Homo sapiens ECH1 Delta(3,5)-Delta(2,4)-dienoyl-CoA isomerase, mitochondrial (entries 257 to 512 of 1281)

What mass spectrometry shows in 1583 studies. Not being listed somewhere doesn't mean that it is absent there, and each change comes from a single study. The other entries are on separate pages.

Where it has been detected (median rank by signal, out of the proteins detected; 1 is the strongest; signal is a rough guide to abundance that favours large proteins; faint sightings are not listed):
UPMM3 cells [rank 420 of 3200 (1 study)]
tonsil [rank 450 of 3600 (2 studies, 440 to 460)]
Hep3B2.1-7 cells [rank 610 of 6600 (1 study)]
MOLM-13 cells [rank 520 of 4800 (4 studies, 270 to 600)]
monocytes [rank 400 of 2900 (4 studies, 180 to 540)]
colorectal cancer organoids [rank 510 of 4600 (4 studies, 130 to 970)]
iPSC-derived midbrain progenitor cells [rank 620 of 6700 (1 study)]
peripheral blood mononuclear cells [rank 580 of 5900 (5 studies, 110 to 800)]
AsPC-1 cells [rank 480 of 4000 (3 studies, 290 to 900)]
prostate cancer cells [rank 510 of 4500 (4 studies, 120 to 870)]
Flp-In 293 cells [rank 670 of 7700 (1 study)]
iPSC-derived midbrain dopaminergic neurons [rank 630 of 6800 (2 studies, 610 to 650)]
air-liquid interface bronchial epithelial cultures (Homo sapiens with Rhinovirus C) [rank 340 of 1900 (1 study)]
lung tumor [rank 530 of 4700 (5 studies, 430 to 1200)]
cerebellum [rank 470 of 3700 (5 studies, 230 to 950)]
iPSC-derived microglia [rank 540 of 4800 (4 studies, 370 to 770)]
MD55A3 cells [rank 680 of 7700 (1 study)]
T47D cells [rank 510 of 4300 (8 studies, middle half 370 to 600)]
small airway [rank 400 of 2600 (1 study)]
gingival epithelial cells [rank 260 of 1100 (1 study)]
1411H cells [rank 360 of 2100 (1 study)]
ReN-derived astrocytes [rank 380 of 2300 (1 study)]
SW1710 cells [rank 400 of 2500 (1 study)]
A549 cells (Homo sapiens with Severe acute respiratory syndrome coronavirus 2) [rank 500 of 4100 (4 studies, 370 to 850)]
NUGC cells [rank 370 of 2200 (1 study)]
OCI-AML2 cells [rank 570 of 5200 (2 studies, 490 to 650)]
microglia [rank 670 of 7200 (1 study)]
pericytes [rank 640 of 6500 (1 study)]
HGEK-16 gingival keratinocytes (Homo sapiens with Aggregatibacter aphrophilus with Aggregatibacter actinomycetemcomitans) [rank 460 of 3300 (1 study)]
pancreatic islets [rank 540 of 4700 (3 studies, 450 to 940)]
T cells [rank 490 of 3700 (7 studies, 180 to 770)]
CD4+CCR6+ T cells [rank 560 of 5000 (1 study)]
colorectal adenoma [rank 580 of 5200 (2 studies, 330 to 830)]
RERF-LC-KJ cells [rank 460 of 3300 (1 study)]
MCF7 cells [rank 510 of 4000 (38 studies, middle half 400 to 680)]
cerebral organoids [rank 590 of 5400 (9 studies, middle half 490 to 710)]
AGS cells [rank 580 of 5300 (3 studies, 440 to 1100)]
SH-SY5Y cells [rank 680 of 7100 (15 studies, middle half 580 to 1000)]
OVSAHO cells [rank 570 of 5000 (1 study)]
oocytes [rank 360 of 1900 (1 study)]
low-grade serous ovarian carcinoma cell lines [rank 600 of 5500 (1 study)]
H292 cells [rank 330 of 1700 (1 study)]
B cells [rank 440 of 2900 (3 studies, 200 to 470)]
iPSC-derived neurons [rank 680 of 6800 (6 studies, 560 to 1400)]
induced neurons [rank 630 of 5900 (5 studies, 350 to 2800)]
esophagus [rank 480 of 3400 (5 studies, 400 to 540)]
Hs 578T cells [rank 630 of 5800 (1 study)]
stem cell-derived cardiomyocyte aggregates [rank 520 of 4000 (1 study)]
pluripotent stem cells [rank 630 of 5600 (1 study)]
naive T cells [rank 620 of 5400 (1 study)]
brainstem [rank 530 of 4000 (1 study)]
iPSC-derived retinal pigment epithelium [rank 730 of 7600 (1 study)]
pelvis bone marrow [rank 620 of 5500 (1 study)]
regulatory T cells [rank 470 of 3100 (1 study)]
colon submucosa/wall [rank 470 of 3000 (1 study)]
CD3+ T cells [rank 480 of 3100 (1 study)]
patient-derived glioblastoma cells [rank 550 of 4100 (1 study)]
Kasumi-1 cells [rank 570 of 4500 (3 studies, 300 to 960)]
KBM-7 cells [rank 750 of 7500 (1 study)]
ovarian clear cell carcinoma cells [rank 670 of 6100 (1 study)]
pancreas [rank 520 of 3600 (6 studies, 400 to 1300)]
Huh-7 Lunet cells [rank 450 of 2700 (1 study)]
DU145 cells [rank 680 of 6200 (2 studies, 560 to 810)]
H1688 cells [rank 400 of 2200 (1 study)]
colorectal tumor [rank 550 of 4000 (5 studies, 420 to 880)]
naive B cells [rank 500 of 3300 (2 studies, 490 to 510)]
transplanted colon organoids [rank 600 of 4700 (1 study)]
T-REx-293 cells [rank 730 of 7100 (2 studies, 530 to 940)]
olfactory bulb [rank 480 of 3000 (2 studies, 420 to 550)]
MCF10A cells [rank 590 of 4500 (10 studies, middle half 430 to 720)]
pancreatic ductal adenocarcinoma xenograft (Homo sapiens with Mus musculus) [rank 460 of 2800 (1 study)]
induced regulatory T cells [rank 520 of 3500 (1 study)]
THP-1 macrophages [rank 560 of 4000 (10 studies, middle half 410 to 660)]
KURAMOCHI cells [rank 630 of 5100 (1 study)]
cytotrophoblast progenitor cells [rank 480 of 2900 (1 study)]
T-ALL cells [rank 610 of 4800 (2 studies, 430 to 800)]
H441 cells [rank 770 of 7600 (3 studies, 440 to 820)]
BT12 cells [rank 430 of 2400 (1 study)]
CD8+ T cells [rank 430 of 2400 (4 studies, 330 to 550)]
KCNR cells [rank 830 of 8700 (1 study)]
stem cell-derived islets [rank 610 of 4700 (1 study)]
monocyte-derived macrophages [rank 560 of 3900 (10 studies, middle half 400 to 690)]
SK-N-SH cells (Homo sapiens with Japanese encephalitis virus) [rank 510 of 3200 (1 study)]
macrophages [rank 540 of 3600 (2 studies, 380 to 700)]
HGEK-16 gingival keratinocytes (Homo sapiens with Aggregatibacter aphrophilus) [rank 520 of 3300 (1 study)]
CHME3 cells [rank 550 of 3800 (1 study)]
exocrine pancreas parenchyma [rank 450 of 2500 (1 study)]
SK-N-SH cells (Homo sapiens with Severe acute respiratory syndrome coronavirus 2) [rank 620 of 4600 (1 study)]
HCC1937 cells [rank 580 of 4100 (1 study)]
sensorimotor cortex [rank 520 of 3200 (1 study)]
conventional CD4+ T cells [rank 500 of 3000 (1 study)]
P12-ICHIKAWA cells [rank 530 of 3300 (1 study)]
Ishikawa cells [rank 670 of 5400 (2 studies, 640 to 700)]
HGEK-16 gingival keratinocytes [rank 510 of 3100 (1 study)]
neurons [rank 700 of 5800 (1 study)]
HEL cells [rank 680 of 5500 (1 study)]
epidermal keratinocytes [rank 500 of 2900 (3 studies, 430 to 780)]
iPSC-derived myoblasts [rank 700 of 5700 (1 study)]
ovarian tumor [rank 790 of 7300 (3 studies, 660 to 900)]
pancreatic tumor [rank 660 of 5100 (4 studies, 370 to 700)]
mitral valve [rank 510 of 3000 (1 study)]
high-grade glioma [rank 550 of 3500 (2 studies, 470 to 630)]
neural progenitor cells [rank 710 of 5700 (5 studies, 490 to 960)]
honeycomb cyst airway [rank 560 of 3500 (1 study)]
MEG-01 cells [rank 810 of 7300 (2 studies, 430 to 1200)]
293T cells (Homo sapiens with Severe acute respiratory syndrome coronavirus 2) [rank 820 of 7600 (1 study)]
paraganglioma [rank 560 of 3500 (1 study)]
platelets [rank 530 of 3100 (7 studies, 420 to 1000)]
HMy2.C1R cells [rank 830 of 7700 (1 study)]
ileum [rank 560 of 3500 (1 study)]
HSMM-C3 cells [rank 610 of 4100 (1 study)]
organotypic epidermis [rank 780 of 6700 (1 study)]
SK-N-SH cells (Homo sapiens with West Nile virus) [rank 540 of 3200 (1 study)]
THP-1 macrophages (Homo sapiens with Vaccinia virus) [rank 820 of 7200 (1 study)]
sperm [rank 490 of 2600 (9 studies, middle half 330 to 640)]
pancreatic tumor epithelium [rank 550 of 3200 (1 study)]
cortical organoids [rank 680 of 4900 (4 studies, 440 to 1200)]
thyroid [rank 430 of 1900 (3 studies, 290 to 660)]
entorhinal cortex [rank 680 of 4800 (1 study)]
PEER cells [rank 570 of 3400 (1 study)]
myotubes [rank 490 of 2500 (3 studies, 410 to 530)]
A549 cells (Homo sapiens with Simian adenovirus Y25 with Severe acute respiratory syndrome coronavirus 2) [rank 780 of 6400 (1 study)]
JSQ-3 cells [rank 560 of 3300 (1 study)]
occipital cortex [rank 610 of 3800 (1 study)]
differentiated neural progenitor cells [rank 760 of 5900 (1 study)]
kidney organoids [rank 610 of 3800 (2 studies, 320 to 910)]
SW1990 cells [rank 830 of 7000 (1 study)]
chorionic villi [rank 330 of 1100 (2 studies, 190 to 480)]
A375R cells [rank 750 of 5600 (1 study)]
KG-1 cells [rank 770 of 6000 (1 study)]
lung [rank 550 of 3100 (11 studies, middle half 400 to 620)]
diffuse intrinsic pontine glioma cells [rank 580 of 3300 (1 study)]
mammary epithelial and breast cancer cell lines [rank 660 of 4300 (1 study)]
pericytes (Homo sapiens with Human immunodeficiency virus 1 with Severe acute respiratory syndrome coronavirus 2) [rank 810 of 6500 (1 study)]
LOUCY cells [rank 610 of 3600 (1 study)]
KMS-34 cells [rank 680 of 4700 (1 study)]
KG-1a cells [rank 780 of 6000 (1 study)]
double-positive cells [rank 760 of 5800 (1 study)]
SNU-387 cells [rank 800 of 6300 (2 studies, 790 to 810)]
HBLAK cells [rank 500 of 2400 (1 study)]
A375 cells [rank 760 of 5600 (16 studies, middle half 580 to 900)]
iPSC-derived macrophages [rank 680 of 4500 (4 studies, 510 to 1000)]
substantia nigra [rank 570 of 3200 (4 studies, 510 to 690)]
SD-1 cells [rank 770 of 5700 (1 study)]
HPAC cells [rank 500 of 2400 (3 studies, 230 to 670)]
SW480 cells [rank 820 of 6500 (9 studies, middle half 750 to 920)]
SGBS preadipocytes [rank 520 of 2600 (1 study)]
peritoneum [rank 180 of 320 (1 study)]
nasal mucosa [rank 640 of 4000 (1 study)]
lung alveoli [rank 420 of 1700 (1 study)]
WM239A cells [rank 860 of 7200 (1 study)]
amniotic fluid cells [rank 530 of 2700 (1 study)]
LPS141 cells [rank 840 of 6600 (1 study)]
U-87 MG cells [rank 740 of 5200 (4 studies, 600 to 1100)]
stem cell-derived cerebral organoids [rank 770 of 5600 (1 study)]
A2780 cells [rank 810 of 6100 (4 studies, 420 to 1500)]
liver sinusoidal endothelial cells [rank 860 of 6800 (1 study)]
endothelial colony forming cells [rank 950 of 8300 (1 study)]
ileal surface epithelium [rank 340 of 1100 (1 study)]
seminal vesicle [rank 440 of 1800 (1 study)]
Huh7 cells (Homo sapiens with Severe acute respiratory syndrome coronavirus 2) [rank 800 of 5900 (2 studies, 310 to 1300)]
HFF-1 cells (Homo sapiens with Human betaherpesvirus 5) [rank 740 of 5100 (1 study)]
VL-17A cells [rank 820 of 6100 (1 study)]
bone marrow reticulocytes [rank 440 of 1700 (1 study)]
brain [rank 720 of 4700 (5 studies, 570 to 1100)]
T2 cells [rank 720 of 4700 (1 study)]
middle temporal gyrus [rank 600 of 3200 (1 study)]
muscle-tendon tissue [rank 580 of 3000 (1 study)]
breast [rank 500 of 2300 (6 studies, 400 to 810)]
CuFi-5 cells [rank 640 of 3700 (1 study)]
RS4;11 cells [rank 810 of 5800 (1 study)]
type 2 skeletal muscle fibers [rank 460 of 1900 (1 study)]
H9 embryonic stem cells [rank 720 of 4600 (1 study)]
valve interstitial cells [rank 930 of 7600 (1 study)]
LS1034 cells [rank 950 of 7900 (1 study)]
ventricular zone [rank 550 of 2600 (1 study)]
epithelium overlying fibroblastic foci [rank 540 of 2500 (1 study)]
craniopharyngioma [rank 650 of 3600 (1 study)]
SK-MEL-147 cells [rank 970 of 8000 (1 study)]
pericytes (Homo sapiens with Severe acute respiratory syndrome coronavirus 2) [rank 880 of 6500 (1 study)]
NCH82 cells [rank 550 of 2600 (1 study)]
KYSE-270 cells [rank 990 of 8300 (1 study)]
oral squamous cell carcinoma tissue [rank 450 of 1700 (1 study)]
SW620 cells [rank 780 of 5000 (6 studies, 530 to 1000)]
bladder cancer cell lines [rank 770 of 4900 (1 study)]
oral squamous cell carcinoma [rank 740 of 4600 (1 study)]
glioblastoma primary cells [rank 620 of 3200 (1 study)]
articular chondrocytes [rank 940 of 7200 (1 study)]
LM3 cells [rank 810 of 5300 (1 study)]
DKFZ-BT66 cells [rank 840 of 5700 (1 study)]
mural thrombus [rank 470 of 1700 (1 study)]
head and neck squamous cell carcinoma tumor [rank 1100 of 9200 (1 study)]
SUP-T1 cells [rank 580 of 2700 (2 studies, 540 to 630)]
kidney tubules [rank 790 of 5000 (1 study)]
mesangial cells [rank 930 of 6800 (1 study)]
SiHa cells [rank 430 of 1400 (1 study)]
limbal epithelial stem cells [rank 720 of 4100 (1 study)]
ALL-SIL cells [rank 650 of 3300 (1 study)]
bronchial epithelial cells [rank 690 of 3700 (3 studies, 530 to 2200)]
pancreatic ductal adenocarcinoma cells [rank 430 of 1400 (1 study)]
frontal cortex [rank 670 of 3500 (6 studies, 340 to 1200)]
thymus [rank 630 of 3100 (1 study)]
cortical neurons [rank 530 of 2200 (1 study)]
hippocampal graft (Homo sapiens with Mus musculus) [rank 1000 of 7600 (1 study)]
CFPAC-1 cells [rank 530 of 2200 (2 studies, 370 to 700)]
lymph node [rank 510 of 2000 (1 study)]
hepatic stellate cells [rank 920 of 6400 (1 study)]
MKL-1 cells (Homo sapiens with Merkel cell polyomavirus) [rank 720 of 3900 (1 study)]
coronary artery [rank 340 of 880 (1 study)]
skull bone marrow [rank 760 of 4300 (1 study)]
DAOY cells [rank 890 of 5900 (2 studies, 320 to 1500)]
cerebral cortex [rank 790 of 4600 (6 studies, 450 to 1100)]
SF188 cells [rank 610 of 2800 (1 study)]
HEL92.1.7 cells [rank 890 of 5800 (1 study)]
cortical plate [rank 590 of 2600 (1 study)]
BLM cells [rank 1000 of 7700 (1 study)]
PC-3 cells [rank 890 of 5800 (10 studies, middle half 710 to 1000)]
meninges [rank 620 of 2800 (2 studies, 350 to 880)]
meibomian gland carcinoma cells [rank 720 of 3800 (1 study)]
HEK293A cells [rank 780 of 4400 (1 study)]
MIA PaCa-2 cells [rank 840 of 5100 (13 studies, middle half 640 to 930)]
A549-ACE2 cells [rank 890 of 5700 (3 studies, 660 to 1000)]
RC-K8 cells [rank 1000 of 7800 (1 study)]
perirhinal cortex [rank 830 of 4900 (1 study)]
gastric tumor tissue immune cells [rank 480 of 1600 (1 study)]
H4 neuroglioma cells [rank 700 of 3500 (1 study)]
vertebra bone marrow [rank 880 of 5400 (1 study)]
iPSC-derived cortical neurons [rank 880 of 5500 (2 studies, 660 to 1100)]
MAST109 cells [rank 1100 of 8700 (1 study)]
SUM159PT cells [rank 900 of 5600 (6 studies, 650 to 1900)]
iPSC-derived podocytes [rank 700 of 3400 (1 study)]
A549-ACE2 cells (Homo sapiens with Severe acute respiratory syndrome-related coronavirus) [rank 910 of 5700 (1 study)]
A431 cells [rank 940 of 6200 (4 studies, 590 to 1400)]
glomerulus [rank 520 of 1800 (5 studies, 360 to 720)]
dermal lymphatic endothelial cells [rank 820 of 4600 (1 study)]
pleura [rank 900 of 5500 (1 study)]
CA1 region of hippocampus [rank 880 of 5300 (1 study)]
HEK293 cells [rank 900 of 5500 (51 studies, middle half 570 to 1300)]
A673 cells [rank 930 of 5900 (2 studies, 830 to 1000)]
intrahepatic cholangiocarcinoma cell lines [rank 630 of 2700 (1 study)]
epidermis [rank 550 of 2100 (4 studies, 400 to 830)]
OMM2.3 cells [rank 700 of 3300 (1 study)]
induced pluripotent stem cells [rank 1000 of 7000 (20 studies, middle half 700 to 1500)]
giant cell tumor of bone cells [rank 1000 of 7000 (1 study)]
H226 cells [rank 690 of 3100 (1 study)]
esophageal epithelium [rank 620 of 2500 (1 study)]
telencephalic organoids [rank 950 of 5900 (1 study)]
OCI-AML5 cells [rank 950 of 5900 (1 study)]
umbilical cord blood [rank 580 of 2200 (1 study)]
hippocampus [rank 800 of 4100 (4 studies, 750 to 1200)]
RCC4 cells [rank 990 of 6300 (1 study)]
activated CD4+ T cells [rank 730 of 3400 (1 study)]
colon organoids [rank 720 of 3300 (3 studies, 390 to 850)]
LN-229 cells [rank 670 of 2900 (1 study)]
parietal cortex [rank 760 of 3700 (1 study)]
A549-ACE2 cells (Homo sapiens with Severe acute respiratory syndrome coronavirus 2) [rank 940 of 5700 (3 studies, 830 to 1000)]